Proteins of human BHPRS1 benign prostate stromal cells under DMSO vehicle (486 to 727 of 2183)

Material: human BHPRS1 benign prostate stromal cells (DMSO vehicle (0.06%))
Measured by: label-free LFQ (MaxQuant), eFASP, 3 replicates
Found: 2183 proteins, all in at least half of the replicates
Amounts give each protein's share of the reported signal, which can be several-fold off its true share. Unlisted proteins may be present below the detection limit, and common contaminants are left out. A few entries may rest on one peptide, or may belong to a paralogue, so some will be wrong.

NUDC (Nuclear migration protein nudC) | 0.035%
TOP1 (DNA topoisomerase 1) | 0.035%
BCAP31 (B-cell receptor-associated protein 31) | 0.034%
CAPN1 (Calpain-1 catalytic subunit) | 0.034%
PSMC6 (26S proteasome regulatory subunit 10B) | 0.034%
VPS35 (Vacuolar protein sorting-associated protein 35) | 0.034%
BZW1 (eIF5-mimic protein 2) | 0.034%
CAPZA2 (F-actin-capping protein subunit alpha-2) | 0.034%
RPS23 (Small ribosomal subunit protein uS12) | 0.034%
RCN1 (Reticulocalbin-1) | 0.034%
SNRPD2 (Small nuclear ribonucleoprotein Sm D2) | 0.034%
VAPA (Vesicle-associated membrane protein-associated protein A) | 0.034%
BANF1 (Barrier-to-autointegration factor) | 0.034%
DECR1 (2,4-dienoyl-CoA reductase [(3E)-enoyl-CoA-producing], mitochondrial) | 0.034%
COPB2 (Coatomer subunit beta') | 0.034%
STT3A (Dolichyl-diphosphooligosaccharide--protein glycosyltransferase subunit STT3A) | 0.034%
HMGB2 (High mobility group protein B2) | 0.034%
SSR4 (Translocon-associated protein subunit delta) | 0.034%
NNMT (Nicotinamide N-methyltransferase) | 0.034%
SQOR (Sulfide:quinone oxidoreductase, mitochondrial) | 0.033%
NASP (Nuclear autoantigenic sperm protein) | 0.033%
RPL22 (Large ribosomal subunit protein eL22) | 0.033%
PSMC5 (26S proteasome regulatory subunit 8) | 0.033%
HM13 (Signal peptide peptidase) | 0.033%
CNDP2 (Cytosolic non-specific dipeptidase) | 0.033%
GPNMB (Transmembrane glycoprotein NMB) | 0.033%
ELOB (Elongin-B) | 0.033%
DDOST (Dolichyl-diphosphooligosaccharide--protein glycosyltransferase 48 kDa subunit) | 0.033%
ALYREF (THO complex subunit 4) | 0.033%
GNS (N-acetylglucosamine-6-sulfatase) | 0.032%
RUVBL1 (RuvB-like 1) | 0.032%
MT-CO2 (Cytochrome c oxidase subunit 2) | 0.032%
STAT1 (Signal transducer and activator of transcription 1-alpha/beta) | 0.032%
PSMB1 (Proteasome subunit beta type-1) | 0.032%
RBBP4 (Histone-binding protein RBBP4) | 0.032%
PGLS (6-phosphogluconolactonase) | 0.032%
ATP5F1C (ATP synthase F(1) complex subunit gamma, mitochondrial) | 0.032%
ETFB (Electron transfer flavoprotein subunit beta) | 0.032%
TUBA1A (Tubulin alpha-1A chain) | 0.032%
TRAP1 (Heat shock protein 75 kDa, mitochondrial) | 0.032%
MGST1 (Microsomal glutathione S-transferase 1) | 0.031%
PSMD1 (26S proteasome non-ATPase regulatory subunit 1) | 0.031%
SPARC (SPARC) | 0.031%
ERP44 (Endoplasmic reticulum resident protein 44) | 0.031%
RAP1B (Ras-related protein Rap-1b) | 0.031%
RPL37A (Large ribosomal subunit protein eL43) | 0.031%
YWHAH (14-3-3 protein eta) | 0.031%
PDE5A (cGMP-specific 3',5'-cyclic phosphodiesterase) | 0.031%
ACTR2 (Actin-related protein 2) | 0.031%
SEC61B (Protein transport protein Sec61 subunit beta) | 0.031%
RTCB (RNA-splicing ligase RtcB homolog) | 0.031%
ELOC (Elongin-C) | 0.031%
GSPT1 (Eukaryotic peptide chain release factor GTP-binding subunit ERF3A) | 0.031%
TUBB6 (Tubulin beta-6 chain) | 0.03%
ISG15 (Ubiquitin-like protein ISG15) | 0.03%
ACSL3 (Fatty acid CoA ligase Acsl3) | 0.03%
KTN1 (Kinectin) | 0.03%
PSMB5 (Proteasome subunit beta type-5) | 0.03%
DBN1 (Drebrin) | 0.03%
CNBP (CCHC-type zinc finger nucleic acid binding protein) | 0.03%
EEA1 (Early endosome antigen 1) | 0.03%
CSTB (Cystatin-B) | 0.03%
UBE2N (Ubiquitin-conjugating enzyme E2 N) | 0.03%
EIF3L (Eukaryotic translation initiation factor 3 subunit L) | 0.03%
ARCN1 (Coatomer subunit delta) | 0.03%
SEC23A (Protein transport protein Sec23A) | 0.03%
QARS1 (Glutamine--tRNA ligase) | 0.03%
RUVBL2 (RuvB-like 2) | 0.03%
PRDX4 (Peroxiredoxin-4) | 0.029%
CNN2 (Calponin-2) | 0.029%
GSS (Glutathione synthetase) | 0.029%
ST13 (Hsc70-interacting protein) | 0.029%
HSD17B12 (Very-long-chain 3-oxoacyl-CoA reductase) | 0.029%
HSD17B10 (3-hydroxyacyl-CoA dehydrogenase type-2) | 0.029%
HNRNPF (Heterogeneous nuclear ribonucleoprotein F) | 0.029%
RAB11B (Ras-related protein Rab-11B) | 0.029%
SRSF6 (Serine/arginine-rich splicing factor 6) | 0.029%
PYGB (Glycogen phosphorylase, brain form) | 0.029%
EIF3B (Eukaryotic translation initiation factor 3 subunit B) | 0.029%
HNRNPR (Heterogeneous nuclear ribonucleoprotein R) | 0.028%
ARPC1B (Actin-related protein 2/3 complex subunit 1B) | 0.028%
HARS1 (Histidine--tRNA ligase, cytoplasmic) | 0.028%
CTNNA1 (Catenin alpha-1) | 0.028%
NOP56 (Nucleolar protein 56) | 0.028%
ACADVL (Very long-chain specific acyl-CoA dehydrogenase, mitochondrial) | 0.028%
PSMD11 (26S proteasome non-ATPase regulatory subunit 11) | 0.028%
SRSF3 (Serine/arginine-rich splicing factor 3) | 0.028%
PSMB7 (Proteasome subunit beta type-7) | 0.028%
CAVIN3 (Caveolae-associated protein 3) | 0.028%
EIF4H (Eukaryotic translation initiation factor 4H) | 0.028%
DCTN3 (Dynactin subunit 3) | 0.028%
EIF3E (Eukaryotic translation initiation factor 3 subunit E) | 0.028%
PSMD3 (26S proteasome non-ATPase regulatory subunit 3) | 0.028%
VARS1 (Valine--tRNA ligase) | 0.028%
IKBIP (Inhibitor of nuclear factor kappa-B kinase-interacting protein) | 0.028%
SRSF7 (Serine/arginine-rich splicing factor 7) | 0.027%
PSMD6 (26S proteasome non-ATPase regulatory subunit 6) | 0.027%
TBCA (Tubulin-specific chaperone A) | 0.027%
PSMD13 (26S proteasome non-ATPase regulatory subunit 13) | 0.027%
PSMA2 (Proteasome subunit alpha type-2) | 0.027%
LSS (Lanosterol synthase) | 0.027%
ESD (S-formylglutathione hydrolase) | 0.027%
SRI (Sorcin) | 0.027%
SEC22B (Vesicle-trafficking protein SEC22b) | 0.027%
TRPA1 (Transient receptor potential cation channel subfamily A member 1) | 0.027%
NAMPT (Nicotinamide phosphoribosyltransferase) | 0.027%
PSMD12 (26S proteasome non-ATPase regulatory subunit 12) | 0.027%
CTSA (Lysosomal protective protein) | 0.027%
PSMC3 (26S proteasome regulatory subunit 6A) | 0.027%
LAMP2 (Lysosome-associated membrane glycoprotein 2) | 0.026%
DDX1 (ATP-dependent RNA helicase DDX1) | 0.026%
SNRNP200 (U5 small nuclear ribonucleoprotein 200 kDa helicase) | 0.026%
MAP1A (Microtubule-associated protein 1A) | 0.026%
P4HA1 (Prolyl 4-hydroxylase subunit alpha-1) | 0.026%
EPHX1 (Epoxide hydrolase 1) | 0.026%
ETF1 (Eukaryotic peptide chain release factor subunit 1) | 0.026%
EIF4A3 (Eukaryotic initiation factor 4A-III) | 0.026%
CHMP4B (Charged multivesicular body protein 4b) | 0.026%
EIF4B (Eukaryotic translation initiation factor 4B) | 0.026%
GOT1 (Aspartate aminotransferase, cytoplasmic) | 0.026%
SARS1 (Serine--tRNA ligase, cytoplasmic) | 0.026%
RPL21 (Large ribosomal subunit protein eL21) | 0.026%
SSB (Lupus La protein) | 0.026%
ATP5PD (ATP synthase peripheral stalk subunit d, mitochondrial) | 0.026%
TMPO (Lamina-associated polypeptide 2, isoform alpha) | 0.026%
HP1BP3 (Heterochromatin protein 1-binding protein 3) | 0.026%
SLC25A24 (Mitochondrial adenyl nucleotide antiporter SLC25A24) | 0.025%
EZR (Ezrin) | 0.025%
PLD3 (5'-3' exonuclease PLD3) | 0.025%
KARS1 (Lysine--tRNA ligase) | 0.025%
GART (Trifunctional purine biosynthetic protein adenosine-3) | 0.025%
ALDH7A1 (Alpha-aminoadipic semialdehyde dehydrogenase) | 0.025%
COLGALT1 (Procollagen galactosyltransferase 1) | 0.025%
LUC7L2 (Putative RNA-binding protein Luc7-like 2) | 0.025%
SUPT16H (FACT complex subunit SPT16) | 0.025%
SF3B2 (Splicing factor 3B subunit 2) | 0.025%
IGF2R (Cation-independent mannose-6-phosphate receptor) | 0.025%
SF3B3 (Splicing factor 3B subunit 3) | 0.025%
GFPT1 (Glutamine--fructose-6-phosphate aminotransferase [isomerizing] 1) | 0.025%
XPO1 (Exportin-1) | 0.025%
CAD (Multifunctional protein CAD) | 0.024%
FKBP4 (Peptidyl-prolyl cis-trans isomerase FKBP4) | 0.024%
ARPC3 (Actin-related protein 2/3 complex subunit 3) | 0.024%
HNRNPUL2 (Heterogeneous nuclear ribonucleoprotein U-like protein 2) | 0.024%
VAT1L (Synaptic vesicle membrane protein VAT-1 homolog-like) | 0.024%
LXN (Latexin) | 0.024%
TWF2 (Twinfilin-2) | 0.024%
PSMC1 (26S proteasome regulatory subunit 4) | 0.024%
SCRN1 (Secernin-1) | 0.024%
ANP32A (Acidic leucine-rich nuclear phosphoprotein 32 family member A) | 0.024%
SF3B1 (Splicing factor 3B subunit 1) | 0.024%
CYB5R3 (NADH-cytochrome b5 reductase 3) | 0.024%
TAGLN (Transgelin) | 0.024%
VAC14 (Protein VAC14 homolog) | 0.024%
GLO1 (Lactoylglutathione lyase) | 0.024%
ELAVL1 (ELAV-like protein 1) | 0.024%
PRMT1 (Protein arginine N-methyltransferase 1) | 0.024%
SNRPN (Small nuclear ribonucleoprotein-associated protein N) | 0.023%
RAB14 (Ras-related protein Rab-14) | 0.023%
POR (NADPH--cytochrome P450 reductase) | 0.023%
U2AF2 (Splicing factor U2AF 65 kDa subunit) | 0.023%
FDFT1 (Squalene synthase) | 0.023%
SARNP (SAP domain-containing ribonucleoprotein) | 0.023%
SOD2 (Superoxide dismutase [Mn], mitochondrial) | 0.023%
PRKAR1A (cAMP-dependent protein kinase type I-alpha regulatory subunit) | 0.023%
U2AF1 (Splicing factor U2AF 35 kDa subunit) | 0.023%
MTCH2 (Mitochondrial carrier homolog 2) | 0.023%
SCARB2 (Lysosome membrane protein 2) | 0.023%
PSMC4 (26S proteasome regulatory subunit 6B) | 0.023%
SNRPD3 (Small nuclear ribonucleoprotein Sm D3) | 0.023%
ATP6V1A (V-type proton ATPase catalytic subunit A) | 0.023%
DDT (D-dopachrome decarboxylase) | 0.023%
PRPF8 (Pre-mRNA-processing-splicing factor 8) | 0.023%
PPP2CB (Serine/threonine-protein phosphatase 2A catalytic subunit beta isoform) | 0.023%
NUCKS1 (Nuclear ubiquitous casein and cyclin-dependent kinase substrate 1) | 0.023%
CNPY2 (Protein canopy homolog 2) | 0.022%
MARS1 (Methionine--tRNA ligase, cytoplasmic) | 0.022%
SNU13 (NHP2-like protein 1) | 0.022%
SRP9 (Signal recognition particle 9 kDa protein) | 0.022%
EMD (Emerin) | 0.022%
GLRX3 (Glutaredoxin-3) | 0.022%
ABCE1 (ATP-binding cassette sub-family E member 1) | 0.022%
DLST (Dihydrolipoyllysine-residue succinyltransferase component of 2-oxoglutarate dehydrogenase complex, mitochondrial) | 0.022%
SCP2 (Sterol carrier protein 2) | 0.022%
P3H1 (Prolyl 3-hydroxylase 1) | 0.022%
OTUB1 (Ubiquitin thioesterase OTUB1) | 0.022%
SNX3 (Sorting nexin-3) | 0.022%
FKBP3 (Peptidyl-prolyl cis-trans isomerase FKBP3) | 0.022%
LRPAP1 (Alpha-2-macroglobulin receptor-associated protein) | 0.022%
ACACA (Acetyl-CoA carboxylase 1) | 0.022%
DDB1 (DNA damage-binding protein 1) | 0.022%
PGM1 (Phosphoglucomutase-1) | 0.022%
GSR (Glutathione reductase, mitochondrial) | 0.021%
MYO1C (Unconventional myosin-Ic) | 0.021%
OLA1 (Obg-like ATPase 1) | 0.021%
SDHB (Succinate dehydrogenase [ubiquinone] iron-sulfur subunit, mitochondrial) | 0.021%
ECH1 (Delta(3,5)-Delta(2,4)-dienoyl-CoA isomerase, mitochondrial) | 0.021%
UBE2L3 (Ubiquitin-conjugating enzyme E2 L3) | 0.021%
CD9 (CD9 antigen) | 0.021%
ERO1A (ERO1-like protein alpha) | 0.021%
IPO7 (Importin-7) | 0.021%
RAD23B (UV excision repair protein RAD23 homolog B) | 0.021%
IGF2BP3 (Insulin-like growth factor 2 mRNA-binding protein 3) | 0.021%
HNRNPAB (Heterogeneous nuclear ribonucleoprotein A/B) | 0.021%
REEP5 (Receptor expression-enhancing protein 5) | 0.021%
TPR (Nucleoprotein TPR) | 0.021%
BAX (Apoptosis regulator BAX) | 0.021%
UQCRFS1 (Cytochrome b-c1 complex subunit Rieske, mitochondrial) | 0.021%
EIF6 (Eukaryotic translation initiation factor 6) | 0.021%
SDCBP (Syntenin-1) | 0.021%
PSMB4 (Proteasome subunit beta type-4) | 0.021%
RPS15 (Small ribosomal subunit protein uS19) | 0.021%
SEC13 (Protein SEC13 homolog) | 0.02%
HSD17B2 (17-beta-hydroxysteroid dehydrogenase type 2) | 0.02%
PLOD3 (Multifunctional procollagen lysine hydroxylase and glycosyltransferase LH3) | 0.02%
NSFL1C (NSFL1 cofactor p47) | 0.02%
FBL (rRNA 2'-O-methyltransferase fibrillarin) | 0.02%
NAPA (Alpha-soluble NSF attachment protein) | 0.02%
ACTR1A (Alpha-centractin) | 0.02%
STRAP (Serine-threonine kinase receptor-associated protein) | 0.02%
DHX15 (ATP-dependent RNA helicase DHX15) | 0.02%
BAG2 (BAG family molecular chaperone regulator 2) | 0.02%
PGRMC1 (Membrane-associated progesterone receptor component 1) | 0.02%
SNRNP70 (U1 small nuclear ribonucleoprotein 70 kDa) | 0.02%
STOML2 (Stomatin-like protein 2, mitochondrial) | 0.02%
API5 (Apoptosis inhibitor 5) | 0.02%
COX6C (Cytochrome c oxidase subunit 6C) | 0.02%
LAP3 (Cytosol aminopeptidase) | 0.02%
LTA4H (Leukotriene A-4 hydrolase) | 0.02%
SEPTIN11 (Septin-11) | 0.02%
PAPSS2 (Bifunctional 3'-phosphoadenosine 5'-phosphosulfate synthase 2) | 0.02%
C1QBP (Complement component 1 Q subcomponent-binding protein, mitochondrial) | 0.02%
ME1 (NADP-dependent malic enzyme) | 0.02%
SPCS3 (Signal peptidase complex subunit 3) | 0.02%
DHCR24 (Delta(24)-sterol reductase) | 0.02%
PSMB6 (Proteasome subunit beta type-6) | 0.02%
TNPO1 (Transportin-1) | 0.019%
CD99 (CD99 antigen) | 0.019%
GBE1 (1,4-alpha-glucan-branching enzyme) | 0.019%
BZW2 (eIF5-mimic protein 1) | 0.019%
PTGES3 (Prostaglandin E synthase 3) | 0.019%
THRAP3 (Thyroid hormone receptor-associated protein 3) | 0.019%